UPF0317 protein C14orf159 homolog, mitochondrial (9030617O03Rik), Mus musculus

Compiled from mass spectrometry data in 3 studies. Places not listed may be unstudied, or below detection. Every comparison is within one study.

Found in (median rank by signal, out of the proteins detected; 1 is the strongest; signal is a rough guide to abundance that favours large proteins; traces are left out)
  aorta: rank 1500 of 4800 (1 study)
  tibialis anterior muscle: rank 990 of 2000 (1 study)
  Hepa 1-6 cells: rank 2700 of 4500 (1 study)
  brain: rank 4600 of 7600 (1 study)